# TCIRG1 – HGNC Symbol, Bos taurus

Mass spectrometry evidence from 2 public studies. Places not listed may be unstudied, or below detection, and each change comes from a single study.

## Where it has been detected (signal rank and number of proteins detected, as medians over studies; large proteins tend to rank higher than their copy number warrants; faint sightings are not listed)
  peripheral blood lymphocytes: #95 of 1900 (1 study)
  myoblasts: #3100 of 4800 (1 study)

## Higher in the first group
  primary bovine myoblast lines derived from skeletal muscle and expanded in culture | conventional differentiation medium vs undifferentiated myoblasts in myoblast medium | 1.7-fold (n=2)